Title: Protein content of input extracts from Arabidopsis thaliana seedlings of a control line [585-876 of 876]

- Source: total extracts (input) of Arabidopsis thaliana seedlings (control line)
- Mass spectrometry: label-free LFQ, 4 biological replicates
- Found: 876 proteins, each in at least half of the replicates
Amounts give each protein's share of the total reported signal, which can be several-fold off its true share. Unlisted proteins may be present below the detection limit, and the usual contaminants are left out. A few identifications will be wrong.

Rank	Gene name	Protein id	Name	Abundance (ppm)	Detected in
585	VLN3	O81645	Villin-3	140	4/4
586	GASA1	P46689	Gibberellin-regulated protein 1	140	4/4
587	At3g20820	AT3G20820	Leucine-rich repeat (LRR) family protein	140	4/4
588	FLU	Q940U6	Protein FLUORESCENT IN BLUE LIGHT, chloroplastic	140	4/4
589	DRG3	Q9SVA6	Developmentally-regulated G-protein 3	140	4/4
590	PSRP2	Q8VYM4	Small ribosomal subunit protein cS22	140	4/4
591	PNSL5	Q9ASS6	Photosynthetic NDH subunit of lumenal location 5, chloroplastic	140	4/4
592	RH50	Q8GUG7	DEAD-box ATP-dependent RNA helicase 50	140	4/4
593	JAL10	Q8GWI7	Jacalin-related lectin 10	140	4/4
594	At2g30620	P26569	Histone H1.2	140	3/4
595	AGD7	O80925	ADP-ribosylation factor GTPase-activating protein AGD7	140	4/4
596	SR34A	A2RVS6	Serine/arginine-rich splicing factor SR34A	140	4/4
597	rpl22	P56795	Large ribosomal subunit protein uL22c	140	4/4
598	At1g51650	Q96253	ATP synthase subunit epsilon, mitochondrial	140	4/4
599	AT3G12080	AT3G12080	GTP-binding family protein	130	3/4
600	RFNR2	Q9S9P8	Ferredoxin--NADP reductase, root isozyme 2, chloroplastic	130	4/4
601	APF2	Q9LNJ3	Aspartyl protease family protein 2	130	4/4
602	PCAP1	Q96262	Plasma membrane-associated cation-binding protein 1	130	4/4
603	At2g37660	O80934	Uncharacterized protein At2g37660, chloroplastic	130	3/4
604	PAP4	Q9LU85	Probable plastid-lipid-associated protein 4, chloroplastic	130	3/4
605	YMF19	P93303	ATP synthase protein YMF19	130	4/4
606	DRP2B	Q9LQ55	Dynamin-2B	130	4/4
607	CLPP5	Q9S834	ATP-dependent Clp protease proteolytic subunit 5, chloroplastic	130	4/4
608	AT4G22690	AT4G22690	cytochrome P450, family 706, subfamily A, polypeptide 2	130	4/4
609	AT5G19780.1	AT5G19780.1	tubulin alpha-5	130	3/4
610	CSI1	F4IIM1	Protein CELLULOSE SYNTHASE INTERACTIVE 1	130	3/4
611	DJ1A	Q9FPF0	Protein DJ-1 homolog A	130	3/4
612	P23-1	Q8L7U4	Co-chaperone protein p23-1	130	4/4
613	VTE3	Q9LY74	2-methyl-6-phytyl-1,4-hydroquinone methyltransferase, chloroplastic	130	4/4
614	RS41/RS40	P92966	Serine/arginine-rich splicing factor RS41	130	3/4
615	RPS29A	Q680P8	Small ribosomal subunit protein uS14z/uS14y/uS14x	130	3/4
616	At1g52740/At4g13570	Q9C944	Probable histone H2A variant 3	130	4/4
617	CAP1	O65902	Cyclase-associated protein 1	130	4/4
618	RPL28A	O82204	Large ribosomal subunit protein eL28z	130	4/4
619	CLMP1	O48802	Protein CLMP1	130	4/4
620	RPS9	Q9XJ27	Small ribosomal subunit protein uS9c	120	4/4
621	At1g23130	AT1G23130	Polyketide cyclase/dehydrase and lipid transport superfamily protein	120	4/4
622	rps8	P56801	Small ribosomal subunit protein uS8c	120	4/4
623	ERF1-1	Q39097	Eukaryotic peptide chain release factor subunit 1-1	120	4/4
624	TOC33	O23680	Translocase of chloroplast 33, chloroplastic	120	4/4
625	PIP2-7	P93004	Aquaporin PIP2-7	120	3/4
626	At1g13930	Q9XI93	Nodulin-related protein 2	120	4/4
627	At1g26850	B9DFI7	Probable methyltransferase PMT2	120	4/4
628	SHM4	O23254	Serine hydroxymethyltransferase 4	120	3/4
629	SDH2-2/SDH2-1	Q8LB02	Succinate dehydrogenase [ubiquinone] iron-sulfur subunit 2, mitochondrial	120	4/4
630	RBCS-1B	P10796	Ribulose bisphosphate carboxylase small subunit 1B, chloroplastic	120	4/4
631	MLP328	Q9ZVF3	MLP-like protein 328	120	3/4
632	RPL17	Q9M385	Large ribosomal subunit protein bL17c	120	4/4
633	IGMT2/IGMT3	Q9LPU7	Indole glucosinolate O-methyltransferase 2	120	4/4
634	rps11	P56802	Small ribosomal subunit protein uS11c	120	3/4
635	BGLU44	Q9LV33	Beta-glucosidase 44	120	3/4
636	ACR11	Q9FZ47	ACT domain-containing protein ACR11	120	3/4
637	TIC214	P56785	Protein TIC 214	120	4/4
638	At5g08530	Q9FNN5	NADH dehydrogenase [ubiquinone] flavoprotein 1, mitochondrial	120	4/4
639	RPS3AA	Q9CAV0	Small ribosomal subunit protein eS1z	120	4/4
640	At5g02160	AT5G02160	unknown protein	120	2/4
641	THRRS	O04630	Threonine--tRNA ligase, mitochondrial 1	120	4/4
642	CID11	Q9LPI5	Polyadenylate-binding protein-interacting protein 11	120	3/4
643	CCaP1	Q9SXE9	Cytosolic calcium-binding protein 1	120	3/4
644	PGM2	Q9M9K1	Probable 2,3-bisphosphoglycerate-independent phosphoglycerate mutase 2	110	4/4
645	AT1G15140.1	AT1G15140.1	FAD/NAD(P)-binding oxidoreductase	110	3/4
646	At2g03510	AT2G03510	SPFH/Band 7/PHB domain-containing membrane-associated protein family	110	3/4
647	RPL6C/RPL6B	Q9C9C5	Large ribosomal subunit protein eL6x	110	4/4
648	SKD1	Q9ZNT0	Protein SUPPRESSOR OF K(+) TRANSPORT GROWTH DEFECT 1	110	4/4
649	RH39	Q56X76	DEAD-box ATP-dependent RNA helicase 39	110	4/4
650	RPL30B/RPL30C/RPL30A	Q8VZ19	Large ribosomal subunit protein eL30y	110	4/4
651	AT5G06110	AT5G06110	DnaJ domain	110	3/4
652	ASP2	P46645	Aspartate aminotransferase, cytoplasmic isozyme 1	110	4/4
653	TIC62	Q8H0U5	Protein TIC 62, chloroplastic	110	4/4
654	FFC	P37107	Signal recognition particle subunit SRP54, chloroplastic	110	3/4
655	BXL1	Q9FGY1	Beta-D-xylosidase 1	110	3/4
656	At1g24360	P33207	3-oxoacyl-[acyl-carrier-protein] reductase, chloroplastic	110	3/4
657	AT1G20220.1	AT1G20220.1	Alba DNA/RNA-binding protein	110	4/4
658	PPA6	Q9LXC9	Soluble inorganic pyrophosphatase 6, chloroplastic	110	3/4
659	RPL31C/RPL31B/RPL31A	P51420	Large ribosomal subunit protein eL31x	110	4/4
660	AT5G20160	AT5G20160	Ribosomal protein L7Ae/L30e/S12e/Gadd45 family protein	110	3/4
661	VHA-G2	O82629	V-type proton ATPase subunit G2	110	4/4
662	RPN1A/RPN1B	Q9SIV2	26S proteasome non-ATPase regulatory subunit 2 homolog A	110	4/4
663	TOM5	Q9SD80	Mitochondrial import receptor subunit TOM5 homolog	110	4/4
664	NMT1	Q9FR44	Phosphoethanolamine N-methyltransferase 1	110	4/4
665	RABE1C/RABE1D/RABE1E	P28186	Ras-related protein RABE1c	110	4/4
666	AT1G05250.1	AT1G05250.1	Peroxidase superfamily protein	110	4/4
667	AT5G38660	AT5G38660	acclimation of photosynthesis to environment	110	4/4
668	AT5G13420.1	AT5G13420.1	Aldolase-type TIM barrel family protein	110	4/4
669	TMN1	Q940G0	Transmembrane 9 superfamily member 1	110	4/4
670	PAD1/PAD2	P30186	Proteasome subunit alpha type-7-A	110	4/4
671	UGD4	Q9FM01	UDP-glucose 6-dehydrogenase 4	110	4/4
672	KPNB1	Q9FJD4	Importin subunit beta-1	110	3/4
673	TIF3E1	Q9C5Z3	Eukaryotic translation initiation factor 3 subunit E	100	4/4
674	FLA9	Q9ZWA8	Fasciclin-like arabinogalactan protein 9	100	3/4
675	PP2AA1	Q38845	Serine/threonine-protein phosphatase 2A 65 kDa regulatory subunit A alpha isoform	100	3/4
676	At4g18030	Q94EJ6	Probable methyltransferase PMT14	100	4/4
677	EPSIN2	Q67YI9	Clathrin interactor EPSIN 2	100	3/4
678	NIT1/NIT2	P32961	Nitrilase 1	100	2/4
679	ASN2	Q9LV77	Asparagine synthetase [glutamine-hydrolyzing] 2	100	4/4
680	At2g03820	AT2G03820	nonsense-mediated mRNA decay NMD3 family protein	100	4/4
681	PYG7	B9DHG0	Tetratricopeptide repeat domain-containing protein PYG7, chloroplastic	100	2/4
682	At5g39570	Q9FKA5	Uncharacterized protein At5g39570	100	4/4
683	AT3G07810	AT3G07810	RNA-binding (RRM/RBD/RNP motifs) family protein	99	4/4
684	GRF9	Q96299	14-3-3-like protein GF14 mu	99	3/4
685	AT3G04830	AT3G04830	Protein prenylyltransferase superfamily protein	98	4/4
686	OHP2	Q9FEC1	Light-harvesting complex-like protein OHP2, chloroplastic	98	3/4
687	PRR2	Q9SVP6	Pinoresinol reductase 2	97	4/4
688	RPL7C	P60039	Large ribosomal subunit protein uL30x	97	3/4
689	PPC3-1.2/At4g28400	Q9SIU8	Probable protein phosphatase 2C 20	97	4/4
690	At1g09310	AT1G09310	Protein of unknown function, DUF538	97	2/4
691	RPS24A	Q9SS17	Small ribosomal subunit protein eS24z	96	3/4
692	RSZ22A	Q9SJA6	Serine/arginine-rich splicing factor RSZ22A	96	4/4
693	NADP-ME2	Q9LYG3	NADP-dependent malic enzyme 2	95	2/4
694	rps4	P56799	Small ribosomal subunit protein uS4c	95	3/4
695	rps7-A	P61841	Small ribosomal subunit protein uS7cz/uS7cy	95	3/4
696	OEP24B	Q8H0Y1	Outer envelope pore protein 24B, chloroplastic	94	3/4
697	PAHX	Q9ZVF6	Phytanoyl-CoA dioxygenase	94	3/4
698	At3g14220	Q9LJP2	GDSL esterase/lipase At3g14220	94	3/4
699	IDH5	Q945K7	Isocitrate dehydrogenase [NAD] catalytic subunit 5, mitochondrial	93	4/4
700	CURT1C	Q9M812	Protein CURVATURE THYLAKOID 1C, chloroplastic	91	3/4
701	CSP41B	Q9SA52	Chloroplast stem-loop binding protein of 41 kDa b, chloroplastic	91	3/4
702	BPA1	Q9LFD5	Binding partner of ACD11 1	90	3/4
703	PPL1	P82538	PsbP-like protein 1, chloroplastic	89	4/4
704	MDAR5	P92947	Monodehydroascorbate reductase, chloroplastic/mitochondrial	89	3/4
705	AT4G39960.1	AT4G39960.1	Molecular chaperone Hsp40/DnaJ family protein	89	3/4
706	CDKA-1	P24100	Cyclin-dependent kinase A-1	89	2/4
707	At3g15360	Q9SEU6	Thioredoxin M4, chloroplastic	88	4/4
708	At1g27090	AT1G27090	glycine-rich protein	88	4/4
709	LACS6	Q8LPS1	Long chain acyl-CoA synthetase 6, peroxisomal	87	2/4
710	PIP1-1	P61837	Aquaporin PIP1-1	87	3/4
711	SEC13A	Q9SRI1	Protein transport protein SEC13 homolog A	87	4/4
712	MPK3	Q39023	Mitogen-activated protein kinase 3	87	3/4
713	AT1G06460.1	AT1G06460.1	alpha-crystallin domain 32.1	86	3/4
714	rpoB	P50546	DNA-directed RNA polymerase subunit beta	86	3/4
715	SRK2G	P43292	Serine/threonine-protein kinase SRK2G	85	3/4
716	SSU1	Q9ZW85	3-isopropylmalate dehydratase small subunit 1	85	4/4
717	At1g27020	AT1G27020	unknown protein	85	2/4
718	EIF4A3	Q94A52	Eukaryotic initiation factor 4A-III homolog	83	4/4
719	PIP2-2	P43287	Aquaporin PIP2-2	83	3/4
720	CWINV1	Q43866	Beta-fructofuranosidase, insoluble isoenzyme CWINV1	83	3/4
721	AMC4	O64517	Metacaspase-4	83	2/4
722	AT3G07300	AT3G07300	NagB/RpiA/CoA transferase-like superfamily protein	82	3/4
723	CAC3	Q9LD43	Acetyl-coenzyme A carboxylase carboxyl transferase subunit alpha, chloroplastic	82	4/4
724	FRO1	Q9FJW4	NADH dehydrogenase [ubiquinone] iron-sulfur protein 4, mitochondrial	81	2/4
725	AT1G03230.1	AT1G03230.1	Eukaryotic aspartyl protease family protein	81	3/4
726	BCA4/BCA3	Q94CE4	Beta carbonic anhydrase 4	81	3/4
727	PER12	Q96520	Peroxidase 12	79	3/4
728	At4g17270/At5g47540	Q9M0M4	Putative MO25-like protein At4g17270	79	3/4
729	AGT1	Q56YA5	Serine--glyoxylate aminotransferase	79	4/4
730	RH26	Q9FNM7	DEAD-box ATP-dependent RNA helicase 26	78	2/4
731	GLN1-2	Q8LCE1	Glutamine synthetase cytosolic isozyme 1-2	78	3/4
732	OSCA3.1	Q9C8G5	Hyperosmolality-gated Ca2+ permeable channel 3.1	78	2/4
733	GYRA	Q9CAF6	DNA gyrase subunit A, chloroplastic/mitochondrial	78	2/4
734	CYP705A5	Q9FI39	Cytochrome P450 705A5	77	3/4
735	MTN1	Q9T0I8	5'-methylthioadenosine nucleosidase	76	2/4
736	At3g55800	P46283	Sedoheptulose-1,7-bisphosphatase, chloroplastic	76	4/4
737	ERDJ2A	Q0WT48	DnaJ protein ERDJ2A	76	3/4
738	RTNLB3	Q9SH59	Reticulon-like protein B3	76	2/4
739	RH53/RH9	Q9LUW5	DEAD-box ATP-dependent RNA helicase 53, mitochondrial	76	3/4
740	PDIL2-1	O22263	Protein disulfide-isomerase like 2-1	75	3/4
741	IAR4	Q8H1Y0	Pyruvate dehydrogenase E1 component subunit alpha-2, mitochondrial	74	2/4
742	PPC1/PPC3	Q9MAH0	Phosphoenolpyruvate carboxylase 1	73	2/4
743	OTU2	Q9LPT6	OVARIAN TUMOR DOMAIN-containing deubiquitinating enzyme 2	73	3/4
744	PPOX1	P55826	Protoporphyrinogen oxidase 1, chloroplastic	73	2/4
745	PORC	O48741	Protochlorophyllide reductase C, chloroplastic	72	4/4
746	At3g47070	AT3G47070	LOCATED IN: thylakoid, chloroplast thylakoid membrane, chloroplast, chloroplast envelope	72	2/4
747	CIPK26	Q84VQ3	CBL-interacting serine/threonine-protein kinase 26	72	2/4
748	At2g22230	AT2G22230	Thioesterase superfamily protein	72	3/4
749	At5g27670	Q94F49	Probable histone H2A.5	71	4/4
750	SRK2D/SRK2I/SRK2E	Q39192	Serine/threonine-protein kinase SRK2D	71	2/4
751	GRP3	Q9SL15	Glycine-rich protein 3	71	2/4
752	AT1G45201.2	AT1G45201.2	triacylglycerol lipase-like 1	71	3/4
753	RPL24	P92959	Large ribosomal subunit protein uL24c	70	2/4
754	At1g76160	AT1G76160	SKU5 similar 5	69	2/4
755	At1g80480	AT1G80480	plastid transcriptionally active 17	69	3/4
756	At1g08880	O04848	Probable histone H2AXa	69	4/4
757	UCR1-1/UCR1-2	Q94JS0	Cytochrome b-c1 complex subunit Rieske-1, mitochondrial	69	2/4
758	CAO	O22265	Signal recognition particle 43 kDa protein, chloroplastic	68	3/4
759	PME17	O22149	Probable pectinesterase/pectinesterase inhibitor 17	68	3/4
760	SBP2	Q93WN0	Selenium-binding protein 2	68	3/4
761	OASA1	P47998	Cysteine synthase 1	66	2/4
762	CLPP4	Q94B60	ATP-dependent Clp protease proteolytic subunit 4, chloroplastic	65	3/4
763	rps5	P93014	Small ribosomal subunit protein uS5c	65	2/4
764	At1g04430	Q940J9	Probable methyltransferase PMT8	65	2/4
765	SR34	O22315	Serine/arginine-rich-splicing factor SR34	63	3/4
766	NTF2	Q9FME2	Nuclear transport factor 2	63	2/4
767	PSA3	Q9M3C6	Photosystem I assembly factor PSA3, chloroplastic	63	3/4
768	RBP45B	Q9SAB3	Polyadenylate-binding protein RBP45B	62	3/4
769	BAS1	Q96291	2-Cys peroxiredoxin BAS1, chloroplastic	61	2/4
770	IMPA2	F4JL11	Importin subunit alpha-2	61	2/4
771	At3g16530	Q9LK72	Lectin-like protein At3g16530	60	2/4
772	PPD5	P82715	PsbP domain-containing protein 5, chloroplastic	60	4/4
773	FQR1/At4g27270	Q9LSQ5	NAD(P)H dehydrogenase (quinone) FQR1	60	2/4
774	ASP5	P46248	Aspartate aminotransferase, chloroplastic	59	2/4
775	CYP74A	Q96242	Allene oxide synthase, chloroplastic	59	2/4
776	At1g23440	AT1G23440	Peptidase C15, pyroglutamyl peptidase I-like	59	3/4
777	XI-K	F4K5J1	Myosin-17	58	2/4
778	At5g46580	Q9LS25	Pentatricopeptide repeat-containing protein At5g46580, chloroplastic	58	3/4
779	RPS27A/RPS27B	O64650	Small ribosomal subunit protein eS27z	57	2/4
780	GAMMACAL2/GAMMACAL1	Q9SMN1	Gamma carbonic anhydrase-like 2, mitochondrial	57	2/4
781	GRF2	Q01525	14-3-3-like protein GF14 omega	56	3/4
782	CCOAOMT1	O49499	Caffeoyl-CoA O-methyltransferase 1	56	2/4
783	U2AF35A	Q9S709	Splicing factor U2af small subunit A	56	2/4
784	rpl16	P56793	Large ribosomal subunit protein uL16c	56	2/4
785	OST1A	Q9SFX3	Dolichyl-diphosphooligosaccharide--protein glycosyltransferase subunit 1A	56	4/4
786	YCF54	Q9LVM3	Protein YCF54, chloroplastic	54	2/4
787	At5g11770	Q42577	NADH dehydrogenase [ubiquinone] iron-sulfur protein 7, mitochondrial	54	2/4
788	PIP1.4	Q39196	Probable aquaporin PIP1-4	54	3/4
789	At5g07030	AT5G07030	Eukaryotic aspartyl protease family protein	53	2/4
790	CP33	Q39061	RNA-binding protein CP33, chloroplastic	52	2/4
791	UPF1	Q9FJR0	Regulator of nonsense transcripts 1 homolog	52	2/4
792	PTAC5	A1A6M1	Protein disulfide isomerase pTAC5, chloroplastic	52	2/4
793	CCR4-1	Q8W0Z9	Carbon catabolite repressor protein 4 homolog 1	51	3/4
794	IBR3	Q8RWZ3	Probable acyl-CoA dehydrogenase IBR3	51	2/4
795	FLA8	O22126	Fasciclin-like arabinogalactan protein 8	51	2/4
796	HEMC	Q43316	Porphobilinogen deaminase, chloroplastic	51	2/4
797	IMPA6	Q9FWY7	Importin subunit alpha-6	51	3/4
798	NTF2B	Q9C7F5	Nuclear transport factor 2B	50	2/4
799	At3g12260	Q9LHI0	NADH dehydrogenase [ubiquinone] 1 alpha subcomplex subunit 6	49	2/4
800	AT5G55610	AT5G55610	unknown protein	48	2/4
801	accD	P56765	Acetyl-coenzyme A carboxylase carboxyl transferase subunit beta, chloroplastic	48	2/4
802	UBC36/UBC35	Q9FZ48	Ubiquitin-conjugating enzyme E2 36	48	2/4
803	ALDH2B4	Q9SU63	Aldehyde dehydrogenase family 2 member B4, mitochondrial	48	3/4
804	SDR4	F4J2Z7	Short-chain dehydrogenase reductase 4	47	2/4
805	SUR1	Q9SIV0	S-alkyl-thiohydroximate lyase SUR1	47	2/4
806	GLO2	Q9LRS0	Glycolate oxidase 2	47	2/4
807	At1g24050	AT1G24050	RNA-processing, Lsm domain	46	2/4
808	MAGO	O23676	Protein mago nashi homolog	45	2/4
809	At2g41380	AT2G41380	S-adenosyl-L-methionine-dependent methyltransferases superfamily protein	45	2/4
810	TIL	Q9FGT8	Temperature-induced lipocalin-1	45	2/4
811	SOT16	Q9C9D0	Cytosolic sulfotransferase 16	45	3/4
812	VDAC4	Q9FKM2	Mitochondrial outer membrane protein porin 4	45	2/4
813	PTAC10	F4JF21	Protein PLASTID TRANSCRIPTIONALLY ACTIVE 10	44	3/4
814	AT3G11930	AT3G11930	Adenine nucleotide alpha hydrolases-like superfamily protein	44	2/4
815	At1g09620	F4I116	Leucine--tRNA ligase, cytoplasmic	44	2/4
816	At5g47890	Q9FIJ2	NADH dehydrogenase [ubiquinone] 1 alpha subcomplex subunit 2	44	2/4
817	LPD2/LPD1	Q9M5K2	Dihydrolipoyl dehydrogenase 2, mitochondrial	44	3/4
818	CPK3	Q42479	Calcium-dependent protein kinase 3	44	2/4
819	AT1G14710	AT1G14710	hydroxyproline-rich glycoprotein family protein	43	2/4
820	NIA1	P11832	Nitrate reductase [NADH] 1	43	2/4
821	TOC34	Q38906	Translocase of chloroplast 34, chloroplastic	43	2/4
822	MSRA3/MSRA1	Q9LY14	Peptide methionine sulfoxide reductase A3	43	2/4
823	AHA3	P20431	ATPase 3, plasma membrane-type	43	2/4
824	AXS1	Q9ZUY6	UDP-D-apiose/UDP-D-xylose synthase 1	42	2/4
825	FMT	F4J5S1	Clustered mitochondria protein	41	2/4
826	RPL38A	O22860	Large ribosomal subunit protein eL38z/eL38y	41	2/4
827	CCT2	Q940P8	T-complex protein 1 subunit beta	41	2/4
828	ECT2	Q9LJE5	YTH domain-containing protein ECT2	40	2/4
829	SAC7	Q9C5G5	Phosphoinositide phosphatase SAC7	39	2/4
830	DRP3A	Q8S944	Dynamin-related protein 3A	39	2/4
831	At3g03920	Q8VZT0	Putative H/ACA ribonucleoprotein complex subunit 1-like protein 1	39	2/4
832	RPS17	P16180	Small ribosomal subunit protein uS17c	38	2/4
833	At4g10320	F4JLM5	Isoleucine--tRNA ligase, cytoplasmic	38	2/4
834	GPAT8	Q5XF03	Probable glycerol-3-phosphate acyltransferase 8	38	2/4
835	CCT5	O04450	T-complex protein 1 subunit epsilon	38	2/4
836	At3g61260	Q9M2D8	Uncharacterized protein At3g61260	37	2/4
837	AT3G07480.1	AT3G07480.1	2Fe-2S ferredoxin-like superfamily protein	36	2/4
838	At4g15610	Q9FE29	CASP-like protein 1D1	36	2/4
839	AT4G33360	AT4G33360	NAD(P)-binding Rossmann-fold superfamily protein	35	2/4
840	MIRO1	Q8RXF8	Mitochondrial Rho GTPase 1	35	2/4
841	RPS19C/RPS19B	Q9FNP8	Small ribosomal subunit protein eS19x	35	2/4
842	RACK1B/RACK1C	Q9C4Z6	Small ribosomal subunit protein RACK1y	35	2/4
843	FIB2/FIB1	Q94AH9	rRNA 2'-O-methyltransferase fibrillarin 2	33	2/4
844	FPS1	Q09152	Farnesyl pyrophosphate synthase 1, mitochondrial	33	2/4
845	PEX11E	Q84JW1	Peroxisomal membrane protein 11E	33	2/4
846	CGR2	Q9M2Y6	Probable pectin methylesterase CGR2	33	2/4
847	ECA1/ECA4	P92939	Calcium-transporting ATPase 1, endoplasmic reticulum-type	32	2/4
848	GLDP1/GLDP2	Q94B78	Glycine dehydrogenase (decarboxylating) 1, mitochondrial	32	2/4
849	At3g12800	Q9LTV6	Peroxisomal 2,4-dienoyl-CoA reductase [(3E)-enoyl-CoA-producing]	32	2/4
850	OEP80	Q9C5J8	Outer envelope protein 80, chloroplastic	32	2/4
851	At2g20490	Q93XX8	H/ACA ribonucleoprotein complex subunit 3-like protein	31	2/4
852	RPI3	Q9S726	Probable ribose-5-phosphate isomerase 3, chloroplastic	31	2/4
853	MORF2	O22793	Multiple organellar RNA editing factor 2, chloroplastic	31	2/4
854	SEC10a	X5JA13	Exocyst complex component SEC10a	30	2/4
855	ADNT1	O04619	Mitochondrial adenine nucleotide transporter ADNT1	29	2/4
856	DHAR1	Q9FWR4	Glutathione S-transferase DHAR1, mitochondrial	29	2/4
857	ALAAT1	F4I7I0	Alanine aminotransferase 1, mitochondrial	28	2/4
858	TOM20-3	P82874	Mitochondrial import receptor subunit TOM20-3	28	2/4
859	RPL37AC/RPL37AB	Q8RXU5	Large ribosomal subunit protein eL43y	28	2/4
860	At3g59020	F4J738	Importin beta-like SAD2 homolog	28	2/4
861	ARD3/ARD2	Q8W108	Acireductone dioxygenase 3	28	2/4
862	AT4G09040	AT4G09040	RNA-binding (RRM/RBD/RNP motifs) family protein	27	2/4
863	ALATS	P36428	Alanine--tRNA ligase	27	2/4
864	UGT78D1/UGT78D2	Q9S9P6	Flavonol-3-O-rhamnosyltransferase	27	2/4
865	AT4G10750.1	AT4G10750.1	Phosphoenolpyruvate carboxylase family protein	27	2/4
866	AT3G20800	AT3G20800	Cell differentiation, Rcd1-like protein	26	2/4
867	PAC1	O81148	Proteasome subunit alpha type-4-A	25	2/4
868	GAMMACA3	Q94AU7	Gamma carbonic anhydrase 3, mitochondrial	25	2/4
869	RPL10	Q9FY50	Large ribosomal subunit protein uL10c	23	2/4
870	At1g41830	AT1G41830	SKU5-similar 6	23	2/4
871	CSY3	Q9SJH7	Citrate synthase 3, peroxisomal	22	2/4
872	GEBPL	Q9SB42	GLABROUS1 enhancer-binding protein-like	21	2/4
873	APS2/APS3	Q43870	ATP sulfurylase 2	20	2/4
874	MKK5	Q8RXG3	Mitogen-activated protein kinase kinase 5	17	2/4
875	At1g10510	AT1G10510	RNI-like superfamily protein	15	2/4
876	ACX1	O65202	Peroxisomal acyl-coenzyme A oxidase 1	15	2/4